**Small intestine lipids in Fads2 knockout versus wild-type mice (positive ion mode)**

Whole small intestine from adult male C57BL/6J mice lacking Fads2 was compared with wild-type tissue by reversed-phase LC-MS/MS lipidomics in positive ion mode. Fads2 encodes the delta-6 desaturase, the first enzyme in making arachidonic acid (20:4) and other long-chain polyunsaturated fatty acids from dietary precursors.

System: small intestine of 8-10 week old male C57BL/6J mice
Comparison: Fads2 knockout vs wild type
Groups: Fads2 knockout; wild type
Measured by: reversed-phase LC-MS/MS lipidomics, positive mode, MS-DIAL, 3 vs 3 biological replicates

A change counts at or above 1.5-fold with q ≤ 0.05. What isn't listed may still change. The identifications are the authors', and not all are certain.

Of 736 compounds tested, 1 was higher and 43 lower in “Fads2 knockout” than in “wild type”.

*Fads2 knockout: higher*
PI 40:5; 2.8×, q=0.04

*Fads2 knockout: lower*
PS 18:0_20:3; 12×, q=0.004
PC 38:3; 12×, q=0.004
PC 16:0_20:4; 12×, q=0.004
PC 18:0_20:4; 10×, q=0.004
DG 16:0_20:4; 10×, q=0.005
PE P-20:1/18:2; 8.8×, q=0.004
PC O-44:4; 8.4×, q=0.02
PC 44:5; 8×, q=0.03
PC 17:0_20:4; 8×, q=0.004
PS 38:4; 7.1×, q=0.01
SM 40:4;O3; 6.9×, q=0.008
PE P-20:0/20:4; 6.8×, q=0.01
PE 16:0_20:4; 6.6×, q=0.004
DG 18:0_20:4; 6.5×, q=0.005
DG O-20:0/22:4; 6.4×, q=0.05
PE P-18:0/22:4; 6.4×, q=0.01
PI 35:0; 6.1×, q=0.04
PE 18:0_20:4; 6×, q=0.004
PC O-44:5; 5.9×, q=0.006
PC 18:0_20:3; 5.5×, q=0.007
PC 39:3; 5.4×, q=0.03
PI 36:4; 4.7×, q=0.01
PE 37:4; 4.7×, q=0.007
BMP 20:4_22:6; 4.6×, q=0.05
PC 39:4; 4.6×, q=0.01
PE 36:0; 4.4×, q=0.03
PC 18:0_22:4; 4.4×, q=0.02
PC 40:7; 4.2×, q=0.02
PS 40:4; 4.2×, q=0.02
PC 35:4; 4.1×, q=0.007
PE 40:4; 4.1×, q=0.02
PE P-16:0/22:4; 4×, q=0.03
PC O-42:4; 4×, q=0.01
PE 38:4; 4×, q=0.03
PC 16:0_18:3; 4×, q=0.01
PE P-18:0/20:4; 3.5×, q=0.03
PC O-42:5; 3.4×, q=0.03
PC O-36:4; 3.4×, q=0.03
CL 36:4_38:5; 3.4×, q=0.009
CL 36:3_38:6; 3.1×, q=0.03
PI 37:4; 2.8×, q=0.04
PE 18:0_20:3; 2.7×, q=0.03
PC O-38:5; 2.3×, q=0.03

Almost all changes are decreases, and these are dominated by arachidonate-containing PC, PE, PS and DG species such as PC 16:0_20:4 and DG 18:0_20:4, along with 22:4 ether lipids.